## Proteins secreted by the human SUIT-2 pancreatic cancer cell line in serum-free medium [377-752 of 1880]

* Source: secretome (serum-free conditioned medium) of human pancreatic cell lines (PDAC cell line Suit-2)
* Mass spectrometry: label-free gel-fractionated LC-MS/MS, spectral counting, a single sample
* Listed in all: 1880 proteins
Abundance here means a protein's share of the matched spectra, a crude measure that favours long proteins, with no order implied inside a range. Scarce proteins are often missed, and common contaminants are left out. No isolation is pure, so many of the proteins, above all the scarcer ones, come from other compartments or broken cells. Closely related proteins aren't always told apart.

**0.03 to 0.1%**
* ATP-binding cassette sub-family E member 1 (ABCE1)
* Acetyl-CoA acetyltransferase, cytosolic (ACAT2)
* Cytoplasmic aconitate hydratase (ACO1/PDE2A)
* Actin, alpha cardiac muscle 1 (ACTC1/ACTA1)
* Actin-related protein 2 (ACTR2)
* Actin-related protein 3 (ACTR3/ACTR3B/ACTR3C)
* Disintegrin and metalloproteinase domain-containing protein 10 (ADAM10)
* Disintegrin and metalloproteinase domain-containing protein 9 (ADAM9)
* Alcohol dehydrogenase class-3 (ADH5)
* Adenylosuccinate synthetase isozyme 2 (ADSS2)
* N(4)-(beta-N-acetylglucosaminyl)-L-asparaginase (AGA)
* Glycogen debranching enzyme (AGL)
* Aldo-keto reductase family 1 member B1 (AKR1B1)
* Aldehyde dehydrogenase, dimeric NADP-preferring (ALDH3A1/ALDH3B2)
* 4-trimethylaminobutyraldehyde dehydrogenase (ALDH9A1)
* Amphoterin-induced protein 2 (AMIGO2)
* Acidic leucine-rich nuclear phosphoprotein 32 family member A (ANP32A/ANP32D)
* Acidic leucine-rich nuclear phosphoprotein 32 family member B (ANP32B)
* Annexin A4 (ANXA4)
* Annexin A6 (ANXA6)
* Acylamino-acid-releasing enzyme (APEH)
* DNA repair nuclease/redox regulator APEX1 (APEX1)
* Rho GDP-dissociation inhibitor 2 (ARHGDIB)
* Actin-related protein 2/3 complex subunit 1B (ARPC1B)
* Actin-related protein 2/3 complex subunit 2 (ARPC2)
* Renin receptor (ATP6AP2)
* V-type proton ATPase catalytic subunit A (ATP6V1A)
* Attractin (ATRN)
* Ataxin-10 (ATXN10)
* N-acetyllactosaminide beta-1,3-N-acetylglucosaminyltransferase 2 (B3GNT2)
* Beta-1,4-galactosyltransferase 4 (B4GALT4)
* Beta-1,4-glucuronyltransferase 1 (B4GAT1)
* Basal cell adhesion molecule (BCAM)
* Bleomycin hydrolase (BLMH)
* Biliverdin reductase A (BLVRA)
* Biotinidase (BTD)
* Complement C1s subcomponent (C1S)
* Complement C4-B (C4B)
* Soluble calcium-activated nucleotidase 1 (CANT1)
* Macrophage-capping protein (CAPG)
* Caprin-1 (CAPRIN1)
* F-actin-capping protein subunit alpha-1 (CAPZA1)
* Coiled-coil domain-containing protein 6 (CCDC6)
* CD2-associated protein (CD2AP)
* CD9 antigen (CD9)
* Cadherin-2 (CDH2)
* Cyclin-dependent kinase 1 (CDK1/CDK3)
* Protein CDV3 homolog (CDV3)
* Cysteine and histidine-rich domain-containing protein 1 (CHORDC1)
* Chloride intracellular channel protein 4 (CLIC4)
* Bis(monoacylglycero)phosphate synthase CLN5 (CLN5)
* Clathrin light chain A (CLTA)
* UMP-CMP kinase (CMPK1)
* Collagen alpha-2(VI) chain (COL6A2)
* Coronin-1B (CORO1B)
* Coronin-1C (CORO1C)
* Cysteine-rich motor neuron 1 protein (CRIM1)
* Adapter molecule crk (CRK)
* Cartilage-associated protein (CRTAP)
* Quinone oxidoreductase (CRYZ)
* Cold shock domain-containing protein E1 (CSDE1)
* Cystatin-B (CSTB)
* Di-N-acetylchitobiase (CTBS)
* Catenin alpha-1 (CTNNA1/CTNNA3)
* CTP synthase 1 (CTPS1)
* Lysosomal protective protein (CTSA)
* Cathepsin B (CTSB)
* CYFIP-related Rac1 interactor B (CYRIB)
* Aspartate--tRNA ligase, cytoplasmic (DARS1)
* Drebrin (DBN1)
* Dynactin subunit 1 (DCTN1)
* Dynactin subunit 2 (DCTN2)
* N(G),N(G)-dimethylarginine dimethylaminohydrolase 1 (DDAH1)
* Putative hydrolase DDAH2 (DDAH2)
* D-dopachrome decarboxylase (DDT/DDTL)
* Nucleolar RNA helicase 2 (DDX21/DDX50)
* Dihydrofolate reductase (DHFR/DHFR2)
* Protein diaphanous homolog 1 (DIAPH1/MYO18B)
* Dickkopf-related protein 3 (DKK3)
* DnaJ homolog subfamily B member 11 (DNAJB11)
* DnaJ homolog subfamily C member 3 (DNAJC3)
* Dipeptidyl peptidase 9 (DPP9)
* Desmoglein-2 (DSG2)
* Destrin (DSTN)
* Cytoplasmic dynein 1 intermediate chain 2 (DYNC1I2)
* Dynein light chain 2, cytoplasmic (DYNLL2)
* Early endosome antigen 1 (EEA1)
* Elongation factor 1-delta (EEF1D)
* 116 kDa U5 small nuclear ribonucleoprotein component (EFTUD2)
* Epidermal growth factor receptor (EGFR/ERBB2)
* EH domain-containing protein 1 (EHD1)
* Eukaryotic translation initiation factor 2 subunit 1 (EIF2S1)
* Eukaryotic translation initiation factor 2 subunit 2 (EIF2S2)
* Eukaryotic translation initiation factor 2 subunit 3 (EIF2S3/EIF2S3B)
* Eukaryotic translation initiation factor 3 subunit D (EIF3D)
* Eukaryotic translation initiation factor 3 subunit F (EIF3F)
* Eukaryotic translation initiation factor 3 subunit G (EIF3G)
* Eukaryotic translation initiation factor 3 subunit I (EIF3I)
* Eukaryotic translation initiation factor 3 subunit M (EIF3M)
* Eukaryotic translation initiation factor 4 gamma 1 (EIF4G1/C7orf57)
* Eukaryotic translation initiation factor 4H (EIF4H)
* Band 4.1-like protein 2 (EPB41L2)
* Ephrin type-A receptor 2 (EPHA2)
* S-formylglutathione hydrolase (ESD)
* Eukaryotic peptide chain release factor subunit 1 (ETF1)
* Exostosin-2 (EXT2)
* Extracellular serine/threonine protein kinase FAM20C (FAM20C/FAM20A)
* Fibulin-5 (FBLN5)
* Fumarate hydratase, mitochondrial (FH)
* Peptidyl-prolyl cis-trans isomerase FKBP1A (FKBP1A)
* Peptidyl-prolyl cis-trans isomerase FKBP3 (FKBP3)
* Follistatin-related protein 3 (FSTL3)
* Ferritin heavy chain (FTH1)
* Far upstream element-binding protein 1 (FUBP1)
* RNA-binding protein FUS (FUS)
* Glucose-6-phosphate 1-dehydrogenase (G6PD)
* Lysosomal alpha-glucosidase (GAA)
* N-acetylgalactosamine-6-sulfatase (GALNS)
* Polypeptide N-acetylgalactosaminyltransferase 6 (GALNT6)
* Lysosomal acid glucosylceramidase (GBA1)
* 1,4-alpha-glucan-branching enzyme (GBE1)
* Rab GDP dissociation inhibitor alpha (GDI1)
* Glyoxalase domain-containing protein 4 (GLOD4)
* Glutaredoxin-3 (GLRX3)
* Bifunctional UDP-N-acetylglucosamine 2-epimerase/N-acetylmannosamine kinase (GNE)
* Glucosamine-6-phosphate deaminase 1 (GNPDA1)
* Glucosamine 6-phosphate N-acetyltransferase (GNPNAT1)
* Aspartate aminotransferase, cytoplasmic (GOT1)
* Aspartate aminotransferase, mitochondrial (GOT2)
* Glypican-1 (GPC1)
* Eukaryotic peptide chain release factor GTP-binding subunit ERF3A (GSPT1/GSPT2)
* Glutathione reductase, mitochondrial (GSR)
* Glutathione synthetase (GSS)
* Glutathione S-transferase Mu 3 (GSTM3)
* Beta-glucuronidase (GUSB)
* Histone H4 (H4C1)
* Histidine--tRNA ligase, cytoplasmic (HARS1/HARS2)
* Vigilin (HDLBP)
* Adenosine 5'-monophosphoramidase HINT1 (HINT1)
* Hexokinase-1 (HK1/HKDC1)
* High mobility group protein B3 (HMGB3)
* Heterogeneous nuclear ribonucleoprotein A3 (HNRNPA3)
* Heterogeneous nuclear ribonucleoprotein A/B (HNRNPAB)
* Heterogeneous nuclear ribonucleoprotein F (HNRNPF)
* Heterogeneous nuclear ribonucleoprotein H (HNRNPH1)
* Heterogeneous nuclear ribonucleoprotein R (HNRNPR)
* Heterogeneous nuclear ribonucleoprotein U-like protein 1 (HNRNPUL1)
* Hypoxanthine-guanine phosphoribosyltransferase (HPRT1)
* Heat shock 70 kDa protein 4L (HSPA4L)
* Stress-70 protein, mitochondrial (HSPA9)
* Isopentenyl-diphosphate Delta-isomerase 1 (IDI1/IDI2)
* Insulin-like growth factor-binding protein 3 (IGFBP3)
* Interleukin-18 (IL18)
* Interleukin enhancer-binding factor 2 (ILF2)
* Inosine-5'-monophosphate dehydrogenase 2 (IMPDH2)
* Integrin alpha-6 (ITGA6)
* Jupiter microtubule associated homolog 1 (JPT1)
* Kinesin light chain 1 (KLC1)
* Importin subunit alpha-1 (KPNA2)
* Laminin subunit gamma-2 (LAMC2)
* Cytosol aminopeptidase (LAP3)
* Leucine--tRNA ligase, cytoplasmic (LARS1)
* Neutrophil gelatinase-associated lipocalin (LCN2)
* Plastin-2 (LCP1)
* Beta-1,3-N-acetylglucosaminyltransferase lunatic fringe (LFNG)
* Galectin-1 (LGALS1)
* Galectin-3 (LGALS3)
* Vesicular integral-membrane protein VIP36 (LMAN2)
* Lamin-B2 (LMNB2)
* Leucine-rich repeat flightless-interacting protein 1 (LRRFIP1/LRRFIP2)
* Latent-transforming growth factor beta-binding protein 4 (LTBP4)
* Protein mago nashi homolog 2 (MAGOHB)
* Mannosyl-oligosaccharide 1,2-alpha-mannosidase IA (MAN1A1)
* Epididymis-specific alpha-mannosidase (MAN2B2)
* Microtubule-associated protein RP/EB family member 1 (MAPRE1)
* S-adenosylmethionine synthase isoform type-2 (MAT2A)
* Methionine adenosyltransferase 2 subunit beta (MAT2B)
* Membrane-bound transcription factor site-1 protease (MBTPS1)
* DNA replication licensing factor MCM2 (MCM2)
* DNA replication licensing factor MCM4 (MCM4)
* Malate dehydrogenase, cytoplasmic (MDH1)
* Alpha-1,3-mannosyl-glycoprotein 4-beta-N-acetylglucosaminyltransferase B (MGAT4B)
* Alpha-1,6-mannosylglycoprotein 6-beta-N-acetylglucosaminyltransferase A (MGAT5/CCDC126)
* Macrophage migration inhibitory factor (MIF)
* DNA mismatch repair protein Msh2 (MSH2)
* Mucin-5AC (MUC5AC/MUC2)
* N-alpha-acetyltransferase 10 (NAA10/NAA11)
* N-alpha-acetyltransferase 15, NatA auxiliary subunit (NAA15)
* N-alpha-acetyltransferase 25, NatB auxiliary subunit (NAA25)
* Alpha-N-acetylglucosaminidase (NAGLU)
* Nicotinamide phosphoribosyltransferase (NAMPT)
* Nucleosome assembly protein 1-like 4 (NAP1L4)
* NAD(P)H-hydrate epimerase (NAXE)
* Protein Niban 2 (NIBAN2)
* Omega-amidase NIT2 (NIT2)
* Neurolysin, mitochondrial (NLN)
* Nucleoside diphosphate kinase 3 (NME3)
* Glycylpeptide N-tetradecanoyltransferase 1 (NMT1/NMT2)
* NPC intracellular cholesterol transporter 2 (NPC2)
* Nephronectin (NPNT)
* Nardilysin (NRDC)
* RNA cytosine C(5)-methyltransferase NSUN2 (NSUN2)
* 5'-nucleotidase domain-containing protein 1 (NT5DC1)
* Nucleobindin-2 (NUCB2)
* Nuclear migration protein nudC (NUDC)
* ADP-sugar pyrophosphatase (NUDT5)
* Nuclear mitotic apparatus protein 1 (NUMA1)
* Nuclear transport factor 2 (NUTF2)
* Prolyl 3-hydroxylase OGFOD1 (OGFOD1)
* Olfactomedin-like protein 2A (OLFML2A)
* Ubiquitin thioesterase OTUB1 (OTUB1)
* Immunoglobulin kappa light chain (P0DOX7)
* Prolyl 3-hydroxylase 1 (P3H1)
* Polyadenylate-binding protein 4 (PABPC4/PABPC4L)
* Protein kinase C and casein kinase substrate in neurons protein 2 (PACSIN2)
* Platelet-activating factor acetylhydrolase IB subunit beta (PAFAH1B1)
* Serine/threonine-protein kinase PAK 2 (PAK2)
* Peptidyl-glycine alpha-amidating monooxygenase (PAM)
* Bifunctional 3'-phosphoadenosine 5'-phosphosulfate synthase 2 (PAPSS2)
* Poly [ADP-ribose] polymerase 1 (PARP1)
* Pterin-4-alpha-carbinolamine dehydratase (PCBD1)
* Poly(rC)-binding protein 1 (PCBP1/PCBP4)
* Protocadherin-7 (PCDH7)
* Protein-L-isoaspartate(D-aspartate) O-methyltransferase (PCMT1)
* Proprotein convertase subtilisin/kexin type 6 (PCSK6)
* PDZ and LIM domain protein 1 (PDLIM1)
* Pyridoxal kinase (PDXK)
* Xaa-Pro dipeptidase (PEPD)
* ATP-dependent 6-phosphofructokinase, muscle type (PFKM)
* 6-phosphogluconolactonase (PGLS)
* Phosphoacetylglucosamine mutase (PGM3)
* D-3-phosphoglycerate dehydrogenase (PHGDH)
* Putative phospholipase B-like 2 (PLBD2)
* Perilipin-3 (PLIN3)
* Procollagen-lysine,2-oxoglutarate 5-dioxygenase 2 (PLOD2)
* Pyridoxal phosphate homeostasis protein (PLPBP)
* Plexin-B2 (PLXNB2)
* Pyridoxine-5'-phosphate oxidase (PNPO)
* Protein phosphatase 1B (PPM1B)
* Protein phosphatase 1G (PPM1G)
* Serine/threonine-protein phosphatase PP1-alpha catalytic subunit (PPP1CA)
* Serine/threonine-protein phosphatase 2A catalytic subunit alpha isoform (PPP2CA)
* Serine/threonine-protein phosphatase 5 (PPP5C)
* Palmitoyl-protein thioesterase 1 (PPT1)
* Peroxiredoxin-2 (PRDX2)
* Peroxiredoxin-4 (PRDX4)
* Prolyl endopeptidase-like (PREPL)
* Proteasome subunit beta type-2 (PSMB2)
* Proteasome subunit beta type-4 (PSMB4)
* Proteasome subunit beta type-5 (PSMB5)
* Proteasome subunit beta type-7 (PSMB7)
* 26S proteasome regulatory subunit 6A (PSMC3)
* 26S proteasome regulatory subunit 8 (PSMC5)
* 26S proteasome regulatory subunit 10B (PSMC6)
* 26S proteasome non-ATPase regulatory subunit 11 (PSMD11)
* 26S proteasome non-ATPase regulatory subunit 6 (PSMD6)
* Proteasome activator complex subunit 1 (PSME1)
* Proteasome activator complex subunit 2 (PSME2)
* Proteasome activator complex subunit 3 (PSME3)
* Polypyrimidine tract-binding protein 1 (PTBP1)
* Inactive tyrosine-protein kinase 7 (PTK7)
* Receptor-type tyrosine-protein phosphatase S (PTPRS)
* Ras-related protein Rab-11B (RAB11B/RAB11A)
* UV excision repair protein RAD23 homolog B (RAD23B)
* Ran-specific GTPase-activating protein (RANBP1)
* Histone-binding protein RBBP4 (RBBP4)
* RNA-binding protein 8A (RBM8A)
* Protein RCC2 (RCC2)
* ATP-dependent DNA helicase Q1 (RECQL)
* Ribonuclease inhibitor (RNH1)
* RNA-binding protein RO60 (RO60)
* Rho-associated protein kinase 2 (ROCK2)
* Large ribosomal subunit protein uL11 (RPL12)
* Large ribosomal subunit protein eL13 (RPL13)
* Large ribosomal subunit protein uL24 (RPL26)
* Large ribosomal subunit protein uL3 (RPL3)
* Large ribosomal subunit protein eL30 (RPL30)
* Large ribosomal subunit protein uL4 (RPL4)
* Large ribosomal subunit protein uL30 (RPL7)
* Large ribosomal subunit protein eL8 (RPL7A)
* Large ribosomal subunit protein uL10 (RPLP0/RPLP0P6)
* Large ribosomal subunit protein P2 (RPLP2/RPLP1)
* Small ribosomal subunit protein uS17 (RPS11)
* Small ribosomal subunit protein eS12 (RPS12)
* Small ribosomal subunit protein uS15 (RPS13)
* Small ribosomal subunit protein uS13 (RPS18)
* Small ribosomal subunit protein eS19 (RPS19)
* Small ribosomal subunit protein eS4, X isoform (RPS4X)
* Small ribosomal subunit protein uS7 (RPS5)
* Small ribosomal subunit protein eS8 (RPS8)
* Small ribosomal subunit protein uS4 (RPS9)
* Ribonucleoside-diphosphate reductase large subunit (RRM1)
* RuvB-like 2 (RUVBL2)
* Protein S100-A10 (S100A10)
* Protein S100-A11 (S100A11)
* Protein S100-A4 (S100A4)
* Protein S100-A6 (S100A6)
* SUMO-activating enzyme subunit 1 (SAE1)
* Scaffold attachment factor B1 (SAFB)
* Serine--tRNA ligase, cytoplasmic (SARS1)
* Secernin-1 (SCRN1)
* 45 kDa calcium-binding protein (SDF4)
* Protein transport protein Sec23A (SEC23A)
* Protein transport protein Sec31A (SEC31A)
* Semaphorin-3A (SEMA3A)
* Semaphorin-4B (SEMA4B)
* Septin-11 (SEPTIN11)
* Septin-2 (SEPTIN2)
* SERPINE1 mRNA-binding protein 1 (SERBP1)
* Leukocyte elastase inhibitor (SERPINB1)
* Plasminogen activator inhibitor 2 (SERPINB2)
* Serpin B6 (SERPINB6)
* Serpin B9 (SERPINB9)
* Plasminogen activator inhibitor 1 (SERPINE1)
* Pigment epithelium-derived factor (SERPINF1)
* Plasma protease C1 inhibitor (SERPING1)
* Protein SET (SET/SETSIP)
* Splicing factor 3A subunit 1 (SF3A1)
* Splicing factor 3A subunit 3 (SF3A3)
* Splicing factor 3B subunit 1 (SF3B1)
* Splicing factor 3B subunit 3 (SF3B3)
* 14-3-3 protein sigma (SFN)
* Zinc transporter ZIP10 (SLC39A10)
* Structural maintenance of chromosomes protein 2 (SMC2)
* Structural maintenance of chromosomes protein 4 (SMC4)
* Cyclic GMP-AMP phosphodiesterase SMPDL3A (SMPDL3A)
* Small nuclear ribonucleoprotein Sm D2 (SNRPD2)
* Small nuclear ribonucleoprotein-associated protein N (SNRPN/SNRPB)
* Serine/arginine-rich splicing factor 1 (SRSF1)
* Serine/arginine-rich splicing factor 2 (SRSF2/SRSF8)
* Stathmin (STMN1/STMN4/SREBF1)
* FACT complex subunit SPT16 (SUPT16H)
* Transgelin (TAGLN)
* Transgelin-2 (TAGLN2)
* Tubulin-specific chaperone A (TBCA)
* Tubulin-specific chaperone D (TBCD)
* Transcription elongation factor A protein 1 (TCEA1/TCEA2)
* Protein TFG (TFG)
* Tissue factor pathway inhibitor (TFPI)
* Transforming growth factor beta-1 proprotein (TGFB1)
* Transforming growth factor beta-2 proprotein (TGFB2)
* Talin-1 (TLN1)
* Lamina-associated polypeptide 2, isoforms beta/gamma (TMPO)
* Tumor necrosis factor receptor superfamily member 21 (TNFRSF21)
* Tumor necrosis factor receptor superfamily member 6B (TNFRSF6B)
* Tumor protein D52 (TPD52)
* Tumor protein D54 (TPD52L2)
* Translationally-controlled tumor protein (TPT1/TPT1P8)
* Translin (TSN)
* Tubulin--tyrosine ligase-like protein 12 (TTLL12)
* Titin (TTN)
* Twinfilin-2 (TWF2/TLR9)
* Twisted gastrulation protein homolog 1 (TWSG1)
* Thioredoxin (TXN)
* Thioredoxin domain-containing protein 5 (TXNDC5)
* Thioredoxin-like protein 1 (TXNL1)
* Ubiquitin-like modifier-activating enzyme 6 (UBA6)
* SUMO-conjugating enzyme UBC9 (UBE2I)
* Ubiquitin-conjugating enzyme E2 N (UBE2N)
* Ubiquitin-conjugating enzyme E2 variant 1 (UBE2V1)
* Ubiquitin carboxyl-terminal hydrolase isozyme L3 (UCHL3)
* UDP-glucose 6-dehydrogenase (UGDH)
* UTP--glucose-1-phosphate uridylyltransferase (UGP2)
* Regulator of nonsense transcripts 1 (UPF1)
* General vesicular transport factor p115 (USO1/GNAO1/DENND4C)
* Ubiquitin carboxyl-terminal hydrolase 5 (USP5/USP13)
* Vacuolar protein sorting-associated protein 26A (VPS26A)
* Xaa-Pro aminopeptidase 1 (XPNPEP1)
* Exportin-7 (XPO7)
* Exportin-T (XPOT)

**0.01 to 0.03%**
* Calpain-1 catalytic subunit (CAPN1)
* Calsyntenin-3 (CLSTN3)
* RNA-binding protein EWS (EWSR1)
* Integrin alpha-3 (ITGA3)
* 26S proteasome non-ATPase regulatory subunit 12 (PSMD12)
* Hsc70-interacting protein (ST13/ST13P5/ST13P4)